Title: Bos taurus PCYT1A – PCYT1A protein

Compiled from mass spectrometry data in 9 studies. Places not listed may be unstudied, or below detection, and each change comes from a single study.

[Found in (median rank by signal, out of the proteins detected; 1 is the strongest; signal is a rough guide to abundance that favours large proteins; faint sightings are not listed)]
• sperm — no. 660 of 2100 (2 studies, 510 to 820)
• testis — no. 1400 of 4400 (1 study)
• kidney — no. 2300 of 5200 (1 study)
• MDBK cells (Bos taurus with Caprine alphaherpesvirus 1) — no. 2000 of 3100 (1 study)
• MDBK cells — no. 2000 of 3100 (1 study)
• anterior pituitary — no. 2500 of 3800 (1 study)
• arcuate nucleus — no. 2700 of 4300 (1 study)

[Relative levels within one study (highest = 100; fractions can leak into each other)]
• endometrium decellularized extracellular matrix 100, ovarian medulla decellularized extracellular matrix 65, ovarian cortex decellularized extracellular matrix 52, oviduct decellularized extracellular matrix 36

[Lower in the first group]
• primary bovine myoblast lines derived from skeletal muscle and expanded in culture | conventional differentiation medium vs undifferentiated myoblasts in myoblast medium | 1.5× (n=2)

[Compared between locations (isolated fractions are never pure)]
• Bos taurus decellularized extracellular matrix | endometrium vs oviduct | 2.8× higher (n=10)